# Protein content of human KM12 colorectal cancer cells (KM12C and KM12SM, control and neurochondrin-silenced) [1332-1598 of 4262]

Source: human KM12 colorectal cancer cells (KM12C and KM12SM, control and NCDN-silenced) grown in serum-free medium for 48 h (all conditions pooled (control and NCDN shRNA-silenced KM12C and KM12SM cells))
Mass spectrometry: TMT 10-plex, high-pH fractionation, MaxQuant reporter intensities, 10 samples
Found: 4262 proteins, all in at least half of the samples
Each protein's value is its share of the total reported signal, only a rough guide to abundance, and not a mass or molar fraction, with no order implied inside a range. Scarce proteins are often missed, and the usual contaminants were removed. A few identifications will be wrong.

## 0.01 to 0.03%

| symbol | protein |
| --- | --- |
| A2ML1 | Alpha-2-macroglobulin-like protein 1 |
| AACS | Acetoacetyl-CoA synthetase |
| ACAA1 | 3-ketoacyl-CoA thiolase, peroxisomal |
| ACAT2 | Acetyl-CoA acetyltransferase, cytosolic |
| ACOT7 | Cytosolic acyl coenzyme A thioester hydrolase |
| ACTL6A | Actin-like protein 6A |
| ACTMAP | Actin maturation protease |
| ADAM9 | Disintegrin and metalloproteinase domain-containing protein 9 |
| AGO2 | Protein argonaute-2 |
| AHCTF1 | Protein ELYS |
| AHR | Aryl hydrocarbon receptor |
| ALDH3A2 | Aldehyde dehydrogenase family 3 member A2 |
| ALDH9A1 | 4-trimethylaminobutyraldehyde dehydrogenase |
| ALYREF | THO complex subunit 4 |
| AP1M2 | AP-1 complex subunit mu-2 |
| AP2A1 | AP-2 complex subunit alpha-1 |
| ARF5 | ADP-ribosylation factor 5 |
| ARFGAP2 | ADP-ribosylation factor GTPase-activating protein 2 |
| ARFIP2 | Arfaptin-2 |
| ARHGAP17 | Rho GTPase-activating protein 17 |
| ARMT1 | Damage-control phosphatase ARMT1 |
| ARPC3 | Actin-related protein 2/3 complex subunit 3 |
| ASNS | Asparagine synthetase [glutamine-hydrolyzing] |
| ATP1A3 | Sodium/potassium-transporting ATPase subunit alpha-3 |
| ATP6V0A1 | V-type proton ATPase 116 kDa subunit a 1 |
| BAG2 | BAG family molecular chaperone regulator 2 |
| BCCIP | BRCA2 and CDKN1A-interacting protein |
| BCKDHB | 2-oxoisovalerate dehydrogenase subunit beta, mitochondrial |
| BIN1 | Myc box-dependent-interacting protein 1 |
| BOP1 | Ribosome biogenesis protein BOP1 |
| BUB1B | Mitotic checkpoint serine/threonine-protein kinase BUB1 beta |
| CAPN7 | Calpain-7 |
| CAPNS1/CAPNS2 | Calpain small subunit 1 |
| CAPZA1 | F-actin-capping protein subunit alpha-1 |
| CCDC6 | Coiled-coil domain-containing protein 6 |
| CD109 | CD109 antigen |
| CDH1 | Cadherin-1 |
| CDK11B | Cyclin-dependent kinase 11B |
| CDK12 | Cyclin-dependent kinase 12 |
| CDK5RAP3 | CDK5 regulatory subunit-associated protein 3 |
| CISD1 | CDGSH iron-sulfur domain-containing protein 1 |
| CKAP2 | Cytoskeleton-associated protein 2 |
| CLASP2 | CLIP-associating protein 2 |
| CMTR1 | Cap-specific mRNA (nucleoside-2'-O-)-methyltransferase 1 |
| COMT | Catechol O-methyltransferase |
| COPS6 | COP9 signalosome complex subunit 6 |
| CROCC | Rootletin |
| CRYBG1 | Beta/gamma crystallin domain-containing protein 1 |
| CTNNBL1 | Beta-catenin-like protein 1 |
| CUL3 | Cullin-3 |
| CUL4B | Cullin-4B |
| DBNL | Drebrin-like protein |
| DCAF1 | DDB1- and CUL4-associated factor 1 |
| DCXR | L-xylulose reductase |
| DDX27 | Probable ATP-dependent RNA helicase DDX27 |
| DHX37 | Probable ATP-dependent RNA helicase DHX37 |
| DIABLO | Diablo IAP-binding mitochondrial protein |
| DLG1 | Disks large homolog 1 |
| DNAJA2 | DnaJ homolog subfamily A member 2 |
| DOCK9 | Dedicator of cytokinesis protein 9 |
| DPP4 | Dipeptidyl peptidase 4 |
| DYNC1I2 | Cytoplasmic dynein 1 intermediate chain 2 |
| EEF1E1 | Eukaryotic translation elongation factor 1 epsilon-1 |
| EFL1 | Elongation factor-like GTPase 1 |
| EIF3D | Eukaryotic translation initiation factor 3 subunit D |
| EIF3E | Eukaryotic translation initiation factor 3 subunit E |
| ELAC2 | Zinc phosphodiesterase ELAC protein 2 |
| EPHX1 | Epoxide hydrolase 1 |
| EWSR1 | RNA-binding protein EWS |
| EXOC1 | Exocyst complex component 1 |
| EXOC7 | Exocyst complex component 7 |
| EXOSC2 | Exosome complex component RRP4 |
| FAF2 | FAS-associated factor 2 |
| FANCI | Fanconi anemia group I protein |
| FERMT1 | Fermitin family homolog 1 |
| FOXK1 | Forkhead box protein K1 |
| FTSJ3 | pre-rRNA 2'-O-ribose RNA methyltransferase FTSJ3 |
| FXR2 | RNA-binding protein FXR2 |
| G6PD | Glucose-6-phosphate 1-dehydrogenase |
| GALNT3 | Polypeptide N-acetylgalactosaminyltransferase 3 |
| GALNT7 | N-acetylgalactosaminyltransferase 7 |
| GAPVD1 | GTPase-activating protein and VPS9 domain-containing protein 1 |
| GATAD2A | Transcriptional repressor p66-alpha |
| GBE1 | 1,4-alpha-glucan-branching enzyme |
| GBF1 | Golgi-specific brefeldin A-resistance guanine nucleotide exchange factor 1 |
| GNE | Bifunctional UDP-N-acetylglucosamine 2-epimerase/N-acetylmannosamine kinase |
| GOLM1 | Golgi membrane protein 1 |
| GRWD1 | Glutamate-rich WD repeat-containing protein 1 |
| GSK3B | Glycogen synthase kinase-3 beta |
| GTF2F1 | General transcription factor IIF subunit 1 |
| H3C15/H3-4/H3C1 | Histone H3.2 |
| HACL1 | 2-hydroxyacyl-CoA lyase 1 |
| HCCS | Holocytochrome c-type synthase |
| HCFC1 | Host cell factor 1 |
| HINT1 | Adenosine 5'-monophosphoramidase HINT1 |
| HMMR | Hyaluronan mediated motility receptor |
| HNRNPLL | Heterogeneous nuclear ribonucleoprotein L-like |
| HSPH1 | Heat shock protein 105 kDa |
| IDH3B | Isocitrate dehydrogenase [NAD] subunit beta, mitochondrial |
| IMUP | Immortalization up-regulated protein |
| INF2 | Inverted formin-2 |
| IREB2 | Iron-responsive element-binding protein 2 |
| ISG15 | Ubiquitin-like protein ISG15 |
| KIF1B | Kinesin-like protein KIF1B |
| KIF4A | Chromosome-associated kinesin KIF4A |
| KNTC1 | Kinetochore-associated protein 1 |
| KPNA2 | Importin subunit alpha-1 |
| LACTB2 | Endoribonuclease LACTB2 |
| LEMD2 | LEM domain-containing protein 2 |
| LLPH | Protein LLP homolog |
| LSG1 | Large subunit GTPase 1 homolog |
| LUZP1 | Leucine zipper protein 1 |
| LYZ | Lysozyme C |
| MAGED2 | Melanoma-associated antigen D2 |
| MANF | Mesencephalic astrocyte-derived neurotrophic factor |
| MAP2K3 | Dual specificity mitogen-activated protein kinase kinase 3 |
| MAPKAPK3 | MAP kinase-activated protein kinase 3 |
| MAT2B | Methionine adenosyltransferase 2 subunit beta |
| MBOAT7 | Membrane-bound acylglycerophosphatidylinositol O-acyltransferase MBOAT7 |
| MED1 | Mediator of RNA polymerase II transcription subunit 1 |
| MESD | LRP chaperone MESD |
| METAP2 | Methionine aminopeptidase 2 |
| MISP | Mitotic interactor and substrate of PLK1 |
| MOV10 | Helicase MOV-10 |
| MPHOSPH10 | U3 small nucleolar ribonucleoprotein protein MPP10 |
| MPRIP | Myosin phosphatase Rho-interacting protein |
| MRPL11 | Large ribosomal subunit protein uL11m |
| MRPL3 | Large ribosomal subunit protein uL3m |
| MRPL37 | Large ribosomal subunit protein mL37 |
| MRPS16 | Small ribosomal subunit protein bS16m |
| MRPS35 | Small ribosomal subunit protein mS35 |
| MTHFD1L | Monofunctional C1-tetrahydrofolate synthase, mitochondrial |
| MTOR | Serine/threonine-protein kinase mTOR |
| NAA10 | N-alpha-acetyltransferase 10 |
| NAA50 | N-alpha-acetyltransferase 50 |
| NACA | Nascent polypeptide-associated complex subunit alpha, muscle-specific form |
| NCBP1 | Nuclear cap-binding protein subunit 1 |
| NCEH1 | Neutral cholesterol ester hydrolase 1 |
| NDUFA10 | NADH dehydrogenase [ubiquinone] 1 alpha subcomplex subunit 10, mitochondrial |
| NDUFAF2 | NADH dehydrogenase [ubiquinone] 1 alpha subcomplex assembly factor 2 |
| NDUFB6 | NADH dehydrogenase [ubiquinone] 1 beta subcomplex subunit 6 |
| NDUFV1 | NADH dehydrogenase [ubiquinone] flavoprotein 1, mitochondrial |
| NIFK | MKI67 FHA domain-interacting nucleolar phosphoprotein |
| NMI | N-myc-interactor |
| NMNAT1 | Nicotinamide/nicotinic acid mononucleotide adenylyltransferase 1 |
| NOP53 | Ribosome biogenesis protein NOP53 |
| NPC1 | NPC intracellular cholesterol transporter 1 |
| NT5C3A | Cytosolic 5'-nucleotidase 3A |
| NUMB | Protein numb homolog |
| NUP205 | Nuclear pore complex protein Nup205 |
| NUP214 | Nuclear pore complex protein Nup214 |
| NUSAP1 | Nucleolar and spindle-associated protein 1 |
| OGFOD1 | Prolyl 3-hydroxylase OGFOD1 |
| OSBPL8 | Oxysterol-binding protein-related protein 8 |
| OSBPL9 | Oxysterol-binding protein-related protein 9 |
| PAK1 | Serine/threonine-protein kinase PAK 1 |
| PAPOLA | Poly(A) polymerase alpha |
| PATJ | InaD-like protein |
| PCYOX1 | Prenylcysteine oxidase 1 |
| PCYT2 | Ethanolamine-phosphate cytidylyltransferase |
| PDCD5 | Programmed cell death protein 5 |
| PDHB | Pyruvate dehydrogenase E1 component subunit beta, mitochondrial |
| PEG10 | Retrotransposon-derived protein PEG10 |
| PEPD | Xaa-Pro dipeptidase |
| PFDN2 | Prefoldin subunit 2 |
| PHPT1 | 14 kDa phosphohistidine phosphatase |
| PIN1 | Peptidyl-prolyl cis-trans isomerase NIMA-interacting 1 |
| PLBD2 | Putative phospholipase B-like 2 |
| PLOD3 | Multifunctional procollagen lysine hydroxylase and glycosyltransferase LH3 |
| PLPBP | Pyridoxal phosphate homeostasis protein |
| PLRG1 | Pleiotropic regulator 1 |
| PMM2 | Phosphomannomutase 2 |
| PNKP | Bifunctional polynucleotide phosphatase/kinase |
| PNN | Pinin |
| PNP | Purine nucleoside phosphorylase |
| POLD1 | DNA polymerase delta catalytic subunit |
| PPFIA1 | Liprin-alpha-1 |
| PPIG | Peptidyl-prolyl cis-trans isomerase G |
| PPP1R8 | Nuclear inhibitor of protein phosphatase 1 |
| PPP2R5D | Serine/threonine-protein phosphatase 2A 56 kDa regulatory subunit delta isoform |
| PQBP1 | Polyglutamine-binding protein 1 |
| PRC1 | Protein regulator of cytokinesis 1 |
| PRKAA1 | 5'-AMP-activated protein kinase catalytic subunit alpha-1 |
| PRPF38B | Pre-mRNA-splicing factor 38B |
| PSMA2 | Proteasome subunit alpha type-2 |
| PSMA5 | Proteasome subunit alpha type-5 |
| PSMB5 | Proteasome subunit beta type-5 |
| PSMD4 | 26S proteasome non-ATPase regulatory subunit 4 |
| PTDSS1 | Phosphatidylserine synthase 1 |
| PTGES2 | Prostaglandin E synthase 2 |
| PTMA | Prothymosin alpha |
| PYM1 | Partner of Y14 and mago |
| QNG1 | Queuosine 5'-phosphate N-glycosylase/hydrolase |
| RAB21 | Ras-related protein Rab-21 |
| RAB6A | Ras-related protein Rab-6A |
| RABGGTA | Geranylgeranyl transferase type-2 subunit alpha |
| RAD21 | Double-strand-break repair protein rad21 homolog |
| RBM39 | RNA-binding protein 39 |
| RNF20 | E3 ubiquitin-protein ligase BRE1A |
| RNPS1 | RNA-binding protein with serine-rich domain 1 |
| RPL30 | Large ribosomal subunit protein eL30 |
| RPRD1B | Regulation of nuclear pre-mRNA domain-containing protein 1B |
| RPRD2 | Regulation of nuclear pre-mRNA domain-containing protein 2 |
| RPS6KA3 | Ribosomal protein S6 kinase alpha-3 |
| RRS1 | Ribosome biogenesis regulatory protein homolog |
| RTRAF | RNA transcription, translation and transport factor protein |
| S100A11 | Protein S100-A11 |
| SAFB2 | Scaffold attachment factor B2 |
| SAMHD1 | Deoxynucleoside triphosphate triphosphohydrolase SAMHD1 |
| SAMM50 | Sorting and assembly machinery component 50 homolog |
| SDCBP | Syntenin-1 |
| SEC31A | Protein transport protein Sec31A |
| SEPTIN2 | Septin-2 |
| SETD3 | Actin-histidine N-methyltransferase |
| SF3A2 | Splicing factor 3A subunit 2 |
| SH2D4A | SH2 domain-containing protein 4A |
| SH3PXD2B | SH3 and PX domain-containing protein 2B |
| SLC1A5 | Neutral amino acid transporter B(0) |
| SLC25A10 | Mitochondrial dicarboxylate carrier |
| SLC25A13 | Electrogenic aspartate/glutamate antiporter SLC25A13, mitochondrial |
| SLC25A19 | Mitochondrial thiamine pyrophosphate carrier |
| SLC25A20 | Mitochondrial carnitine/acylcarnitine carrier protein |
| SLC25A5 | ADP/ATP translocase 2 |
| SLC39A7 | Zinc transporter SLC39A7 |
| SMOC1 | SPARC-related modular calcium-binding protein 1 |
| SNRPN/SNRPB | Small nuclear ribonucleoprotein-associated protein N |
| SPAG9 | C-Jun-amino-terminal kinase-interacting protein 4 |
| SRGAP1 | SLIT-ROBO Rho GTPase-activating protein 1 |
| SRPRA | Signal recognition particle receptor subunit alpha |
| SRSF9 | Serine/arginine-rich splicing factor 9 |
| SSBP1 | Single-stranded DNA-binding protein, mitochondrial |
| STAG2 | Cohesin subunit SA-2 |
| STK10 | Serine/threonine-protein kinase 10 |
| STK26 | Serine/threonine-protein kinase 26 |
| STK38 | Serine/threonine-protein kinase 38 |
| STK39 | STE20/SPS1-related proline-alanine-rich protein kinase |
| STRN3 | Striatin-3 |
| STXBP1 | Syntaxin-binding protein 1 |
| SUMO1 | Small ubiquitin-related modifier 1 |
| SUN1 | SUN domain-containing protein 1 |
| SUPV3L1 | ATP-dependent RNA helicase SUPV3L1, mitochondrial |
| TARDBP | TAR DNA-binding protein 43 |
| TBCB | Tubulin-folding cofactor B |
| THOC3 | THO complex subunit 3 |
| TKFC | Triokinase/FMN cyclase |
| TMX2 | Thioredoxin-related transmembrane protein 2 |
| TNIK | TRAF2 and NCK-interacting protein kinase |
| TRNT1 | CCA tRNA nucleotidyltransferase 1, mitochondrial |
| TSFM | Elongation factor Ts, mitochondrial |
| TUBA4A | Tubulin alpha-4A chain |
| UBTF | Nucleolar transcription factor 1 |
| UBXN4 | UBX domain-containing protein 4 |
| UEVLD | Ubiquitin-conjugating enzyme E2 variant 3 |
| UPF3B | Regulator of nonsense transcripts 3B |
| USP9X | Ubiquitin carboxyl-terminal hydrolase 9X |
| VAPA | Vesicle-associated membrane protein-associated protein A |
| VIM | Vimentin |
| WASL | Actin nucleation-promoting factor WASL |
| WDR18 | WD repeat-containing protein 18 |
| XPC | DNA repair protein complementing XP-C cells |
| YARS2 | Tyrosine--tRNA ligase, mitochondrial |
| YKT6 | Synaptobrevin homolog YKT6 |
| YLPM1 | YLP motif-containing protein 1 |
| YME1L1 | ATP-dependent zinc metalloprotease YME1L1 |
| ZC3HAV1 | Zinc finger CCCH-type antiviral protein 1 |
| ZMPSTE24 | CAAX prenyl protease 1 homolog |
| ZNF808/ZNF578/ZNF600/… | Zinc finger protein 808 |